# Naxe – NAD(P)H-hydrate epimerase, Mus musculus [Q8K4Z3] (entries 1 to 227 of 454)

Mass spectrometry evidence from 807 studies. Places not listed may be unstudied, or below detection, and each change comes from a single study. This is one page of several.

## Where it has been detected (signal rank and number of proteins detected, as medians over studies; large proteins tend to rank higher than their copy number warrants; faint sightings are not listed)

* pancreatic cancer cells — rank 420 of 7100 (1 study)
* MII oocytes — rank 310 of 3800 (4 studies, 180 to 710)
* astrocytes — rank 450 of 6800 (2 studies, 250 to 640)
* hepatoma cells — rank 520 of 8600 (1 study)
* sperm — rank 370 of 4200 (3 studies, 270 to 550)
* inhibitory forebrain neurons — rank 360 of 3800 (1 study)
* morula — rank 340 of 3300 (3 studies, 270 to 610)
* late 1-cell embryo — rank 470 of 5200 (2 studies, 250 to 680)
* late 2-cell embryo — rank 480 of 5200 (2 studies, 240 to 720)
* peripheral nerve — rank 370 of 2900 (1 study)
* pancreas — rank 580 of 7000 (3 studies, 540 to 660)
* 4-cell embryo — rank 320 of 2000 (3 studies, 240 to 450)
* brown adipose tissue — rank 470 of 4500 (10 studies, middle half 350 to 680)
* type II pneumocytes — rank 280 of 1600 (1 study)
* subcutaneous white adipose tissue — rank 560 of 6100 (3 studies, 540 to 1000)
* adipose tissue — rank 590 of 6500 (1 study)
* left ventricle — rank 510 of 4700 (6 studies, 250 to 910)
* granulosa cells — rank 440 of 3200 (1 study)
* GT1-7 cells — rank 490 of 3700 (1 study)
* hypothalamus — rank 500 of 3900 (9 studies, middle half 280 to 630)
* right ventricle — rank 560 of 4800 (4 studies, 250 to 850)
* gonadal white adipocytes — rank 710 of 7600 (1 study)
* cortex — rank 540 of 4200 (3 studies, 300 to 820)
* gastrocnemius muscle — rank 440 of 2700 (7 studies, 300 to 1300)
* muscle stem cells — rank 650 of 5900 (2 studies, 500 to 810)
* visceral adipose tissue — rank 680 of 6300 (2 studies, 320 to 1000)
* cortical cultures (Mus musculus with Human alphaherpesvirus 1) — rank 560 of 4100 (1 study)
* round spermatids — rank 680 of 6100 (2 studies, 510 to 860)
* oocytes and preimplantation embryos — rank 450 of 2600 (1 study)
* subcutaneous adipose tissue — rank 690 of 6200 (2 studies, 340 to 1000)
* 1-cell embryo — rank 400 of 2000 (2 studies, 320 to 480)
* pancreatic islets — rank 690 of 5700 (6 studies, 630 to 1200)
* 8-cell embryo — rank 400 of 1900 (4 studies, 270 to 770)
* 2-cell embryo — rank 400 of 1800 (2 studies, 360 to 440)
* calvarial osteoblasts — rank 650 of 4800 (1 study)
* primary neurons — rank 900 of 9200 (1 study)
* brain endothelial cells — rank 570 of 3700 (6 studies, 440 to 710)
* cortical cultures — rank 620 of 4200 (1 study)
* lung fibroblasts — rank 810 of 7100 (1 study)
* bEnd.3 cells — rank 710 of 5300 (2 studies, 630 to 790)
* microglia — rank 770 of 6100 (8 studies, middle half 550 to 990)
* lacrimal gland — rank 380 of 1500 (1 study)
* pancreatic beta cells — rank 530 of 2700 (2 studies, 420 to 650)
* soleus muscle — rank 600 of 3500 (8 studies, middle half 490 to 760)
* cerebellum — rank 610 of 3400 (11 studies, middle half 550 to 810)
* heart infarct border zone — rank 560 of 2900 (1 study)
* spinal cord — rank 600 of 3300 (5 studies, 240 to 1700)
* cortical thymic epithelial cells — rank 570 of 2900 (1 study)
* left atrium — rank 780 of 5300 (2 studies, 690 to 870)
* heart — rank 630 of 3400 (34 studies, middle half 470 to 760)
* cardiomyocytes — rank 460 of 1800 (3 studies, 350 to 800)
* stomach — rank 950 of 7700 (3 studies, 680 to 960)
* gonadal adipose tissue — rank 870 of 6400 (1 study)
* sublingual gland — rank 680 of 3900 (1 study)
* fetal liver HSPCs — rank 670 of 3800 (1 study)
* hippocampal CA pyramidal cell layer — rank 670 of 3800 (1 study)
* right atrium — rank 810 of 5500 (2 studies, 760 to 860)
* oocytes — rank 660 of 3600 (5 studies, 160 to 900)
* kidney — rank 790 of 5100 (27 studies, middle half 610 to 1100)
* hippocampus — rank 710 of 4100 (44 studies, middle half 610 to 1100)
* dentate gyrus granule cell layer — rank 680 of 3700 (1 study)
* submandibular gland — rank 690 of 3900 (1 study)
* kidney cortex — rank 460 of 1700 (1 study)
* primary hepatocytes — rank 790 of 4900 (2 studies, 510 to 1100)
* skeletal muscle — rank 650 of 3200 (14 studies, middle half 570 to 860)
* reprogrammed hepatocytes — rank 710 of 3800 (1 study)
* lung — rank 810 of 5000 (21 studies, middle half 460 to 970)
* Hepa 1-6 cells — rank 1000 of 7800 (1 study)
* spermatocytes — rank 960 of 7000 (1 study)
* BMA3.1A7 cells — rank 860 of 5500 (1 study)
* rectus femoris muscle — rank 600 of 2700 (1 study)
* Hoxb8-derived macrophages — rank 850 of 5100 (2 studies, 420 to 1300)
* ovary — rank 990 of 6900 (2 studies, 270 to 1700)
* tibialis anterior muscle — rank 530 of 1900 (4 studies, 300 to 1000)
* cerebral cortex — rank 810 of 4500 (15 studies, middle half 700 to 1300)
* C2C12 myotubes — rank 750 of 3800 (3 studies, 470 to 920)
* quadriceps muscle — rank 680 of 3100 (3 studies, 390 to 1100)
* metaphase II oocytes — rank 500 of 1600 (1 study)
* liver — rank 840 of 4800 (89 studies, middle half 680 to 1100)
* testis — rank 880 of 5200 (9 studies, middle half 510 to 1200)
* macrophages — rank 910 of 5500 (2 studies, 610 to 1200)
* embryonic cerebral cortex — rank 970 of 6200 (2 studies, 970 to 980)
* MEF cells — rank 890 of 5100 (1 study)
* neuroblastoma tumor — rank 1200 of 8200 (2 studies, 720 to 1600)
* bone marrow inflammatory monocytes — rank 1000 of 6700 (1 study)
* brain — rank 880 of 4700 (46 studies, middle half 610 to 1200)
* ventral tegmental area — rank 740 of 3200 (1 study)
* skeletal muscle fibers — rank 560 of 1800 (1 study)
* circle of Willis — rank 820 of 4000 (1 study)
* immortalized bone marrow-derived macrophages — rank 870 of 4400 (5 studies, 630 to 2300)
* preosteoclasts — rank 990 of 5600 (1 study)
* hepatocytes — rank 830 of 3900 (5 studies, 430 to 1300)
* striatum — rank 890 of 4500 (9 studies, middle half 720 to 1100)
* J774A.1 cells — rank 1000 of 5900 (1 study)
* mIMCD-3 cells — rank 950 of 5100 (2 studies, 920 to 980)
* neural retina — rank 1100 of 6200 (2 studies, 930 to 1200)
* intestine — rank 1200 of 7600 (3 studies, 390 to 1300)
* TtT/GF cells — rank 600 of 2000 (1 study)
* cultured microglia — rank 1200 of 7000 (1 study)
* retina — rank 850 of 3800 (14 studies, middle half 700 to 1000)
* cecum — rank 900 of 4200 (1 study)
* large intestine — rank 1200 of 7300 (1 study)
* corpus callosum — rank 1000 of 5100 (2 studies, 780 to 1200)
* muscle — rank 830 of 3500 (2 studies, 680 to 980)
* bronchoalveolar lavage fluid — rank 610 of 1900 (2 studies, 510 to 710)
* bone marrow-derived macrophages — rank 920 of 4300 (12 studies, middle half 860 to 1400)
* extensor digitorum longus muscle — rank 820 of 3400 (2 studies, 560 to 1100)
* triceps brachii muscle — rank 630 of 2000 (1 study)
* blastocyst — rank 910 of 4200 (5 studies, 360 to 1600)
* sciatic nerve — rank 1000 of 5500 (6 studies, 670 to 1500)
* dentate gyrus — rank 870 of 3800 (2 studies, 820 to 920)
* heart left ventricle — rank 720 of 2500 (6 studies, 600 to 2000)
* cardiac outflow tract — rank 1100 of 6200 (1 study)
* forepaw — rank 860 of 3500 (1 study)
* renal proximal tubule cells — rank 660 of 2000 (1 study)
* epididymal white adipose tissue — rank 1000 of 4800 (5 studies, 500 to 1100)
* hippocampal neurons — rank 1300 of 7300 (2 studies, 540 to 2000)
* LM3 cells — rank 1100 of 5800 (1 study)
* cerebrospinal fluid — rank 640 of 1900 (4 studies, 560 to 780)
* muscle-tendon junction — rank 870 of 3400 (1 study)
* leukemia stem cells — rank 1200 of 6100 (2 studies)
* thymus — rank 1300 of 7800 (3 studies, 820 to 4300)
* prostate — rank 830 of 3100 (2 studies, 710 to 950)
* CD4+ T cells — rank 1200 of 6600 (8 studies, middle half 810 to 1500)
* mast cells — rank 1200 of 6600 (1 study)
* Hoxb8-derived neutrophils — rank 940 of 3900 (1 study)
* CGR8 cells — rank 1200 of 6000 (1 study)
* mammary tumor cells — rank 800 of 2800 (2 studies, 530 to 1100)
* BV-2 cells — rank 990 of 4300 (4 studies, 830 to 1300)
* kidney glomerulus — rank 1400 of 8800 (1 study)
* brainstem — rank 1100 of 5000 (2 studies, 580 to 1600)
* pancreatic epithelial cells — rank 1100 of 5400 (1 study)
* RAW264.7 cells — rank 1100 of 5100 (4 studies, 570 to 1900)
* liver-recruited macrophages — rank 1100 of 4600 (1 study)
* seminal vesicle — rank 370 of 560 (1 study)
* ventral mesencephalon — rank 600 of 1500 (1 study)
* dorsal root ganglion — rank 1400 of 7900 (3 studies, 1300 to 1600)
* kidney tubules — rank 1200 of 6100 (2 studies, 750 to 1700)
* cochlea — rank 570 of 1300 (1 study)
* forebrain — rank 1100 of 4700 (2 studies, 790 to 1400)
* spinal cord stem cell cultures — rank 1100 of 4900 (1 study)
* medial forebrain bundle — rank 620 of 1500 (1 study)
* caudate putamen — rank 620 of 1500 (1 study)
* trachea — rank 580 of 1300 (1 study)
* Hoxb8 progenitor cells — rank 1100 of 4800 (1 study)
* skin — rank 830 of 2600 (3 studies, 660 to 1300)
* spleen — rank 1400 of 7000 (10 studies, middle half 1000 to 1600)
* nucleus accumbens — rank 640 of 1500 (3 studies, 360 to 800)
* activated T cells — rank 780 of 2300 (1 study)
* spleen T cells — rank 950 of 3300 (1 study)
* medial prefrontal cortex — rank 810 of 2400 (1 study)
* γδT17 cells — rank 1300 of 6100 (1 study)
* intestinal epithelial cells — rank 1500 of 7300 (1 study)
* olfactory bulb — rank 990 of 3200 (2 studies, 590 to 1400)
* EpH4 cells — rank 740 of 1800 (1 study)
* aorta — rank 1100 of 3600 (5 studies, 920 to 1300)
* cone photoreceptors — rank 590 of 1100 (1 study)
* preCFU-E bone marrow progenitors — rank 1200 of 4400 (1 study)
* jejunum — rank 1200 of 4500 (4 studies, 410 to 2500)
* saliva — rank 950 of 2700 (1 study)
* small mesenteric artery — rank 600 of 1100 (1 study)
* NIH-3T3 cells — rank 1200 of 4600 (8 studies, middle half 1000 to 1600)
* lung tumor — rank 1300 of 5000 (2 studies, 980 to 1600)
* alveolar macrophages — rank 1200 of 4000 (1 study)
* blood plasma — rank 900 of 2400 (1 study)
* preMegE bone marrow progenitors — rank 1200 of 4200 (1 study)
* suprachiasmatic nucleus — rank 710 of 1500 (1 study)
* neocortex — rank 1300 of 5100 (1 study)
* pericytes — rank 1300 of 5000 (1 study)
* cancer-associated fibroblasts — rank 1400 of 5500 (1 study)
* urine — rank 830 of 2000 (1 study)
* cortical neurons — rank 1300 of 4900 (9 studies, middle half 1100 to 2000)
* Y1 cells — rank 1100 of 3400 (1 study)
* intestinal organoids — rank 1300 of 4600 (3 studies, 1000 to 2200)
* 3T3-L1 adipocytes — rank 1000 of 3000 (1 study)
* paw skin — rank 1600 of 6900 (2 studies, 1500 to 1700)
* RIL-175 cells — rank 840 of 1900 (1 study)
* rod photoreceptors — rank 620 of 1100 (1 study)
* cortico-hippocampal neurons — rank 1200 of 3800 (1 study)
* RAW264.7 cells (Mus musculus with Streptococcus suis) — rank 1000 of 2800 (1 study)
* liver endothelial cells — rank 1200 of 4100 (1 study)
* activated B cells — rank 1700 of 7800 (2 studies, 1300 to 2100)
* CD8+ T cells — rank 1600 of 6700 (12 studies, middle half 1400 to 2800)
* embryonic fibroblasts — rank 1400 of 5300 (26 studies, middle half 1100 to 1600)
* lens fiber cells — rank 940 of 2300 (1 study)
* forearm bone — rank 1600 of 6400 (1 study)
* AML cells — rank 1500 of 5600 (1 study)
* pelvis — rank 1500 of 6100 (1 study)
* peritoneal macrophages — rank 1600 of 6800 (1 study)
* nucleus pulposus — rank 1300 of 4300 (1 study)
* middle cerebral artery — rank 650 of 1100 (1 study)
* prefrontal cortex — rank 1500 of 5600 (4 studies, 540 to 2800)
* full-grown oocytes — rank 1100 of 3200 (2 studies, 340 to 1900)
* pluripotent stem cells — rank 1700 of 7000 (1 study)
* blood progenitor cells — rank 1800 of 8300 (1 study)
* distal colon — rank 1600 of 6000 (1 study)
* fibroblasts — rank 1600 of 6400 (2 studies, 1200 to 2100)
* Pfa1 embryonic fibroblasts — rank 900 of 1900 (1 study)
* MutuDC cells — rank 1600 of 6400 (1 study)
* thoracic aorta — rank 1800 of 7900 (1 study)
* bone marrow — rank 1400 of 4400 (4 studies, 1000 to 1500)
* motor cortex — rank 940 of 2100 (1 study)
* proximal colon — rank 1600 of 5900 (1 study)
* hippocampal slice culture — rank 870 of 1800 (1 study)
* skin fibroblasts — rank 1500 of 5400 (1 study)
* T cells — rank 1600 of 6100 (3 studies, 830 to 2300)
* IMG microglial cells — rank 1900 of 7700 (2 studies, 1400 to 2300)
* spermatogonia — rank 1600 of 5900 (2 studies, 1200 to 2100)
* small intestine epithelium — rank 1400 of 4200 (2 studies, 1200 to 1600)
* AML12 cells — rank 1400 of 4100 (3 studies, 1100 to 1800)
* embryo — rank 1600 of 5400 (2 studies, 530 to 2600)
* frontal cortex — rank 1100 of 2800 (2 studies, 880 to 1400)
* small cell lung cancer cells — rank 1600 of 5700 (1 study)
* thalamus — rank 1600 of 5200 (2 studies, 630 to 2500)
* aortic root — rank 1100 of 2400 (1 study)
* tendon — rank 1200 of 3000 (2 studies, 1100 to 1300)
* peritoneal mast cells — rank 1500 of 4700 (1 study)
* back skin — rank 1300 of 3600 (1 study)
* primary myoblasts — rank 1600 of 5000 (2 studies, 1000 to 2200)
* glomerulus — rank 1600 of 5100 (4 studies, 610 to 2300)
* marginal zone B cells — rank 1600 of 4900 (1 study)
* colon — rank 1300 of 3400 (11 studies, middle half 1000 to 1400)
* B cells — rank 1800 of 6000 (3 studies, 1700 to 3100)
* splenic marginal zone B cells — rank 1600 of 4900 (1 study)
* kidney (Mus musculus with Mouse kidney parvovirus) — rank 1000 of 2100 (1 study)
* kidney medullary cells — rank 1500 of 4200 (1 study)
* femur — rank 1800 of 6200 (1 study)